## PF3D7_0514700 (MORN repeat protein, putative), Plasmodium falciparum

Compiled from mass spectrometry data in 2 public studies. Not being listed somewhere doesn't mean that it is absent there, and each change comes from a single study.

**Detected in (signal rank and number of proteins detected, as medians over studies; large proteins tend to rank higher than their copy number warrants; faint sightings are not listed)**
stage V gametocytes; no. 910 of 2300 (1 study)

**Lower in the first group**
Plasmodium falciparum IGP2 gametocytes in cultured human red blood cells | DPL deletion vs wild type, day 9 | 2.4× (n=4)
Plasmodium falciparum IGP2 gametocytes in cultured human red blood cells | DPL deletion vs wild type, day 12 | 3.4× (n=4)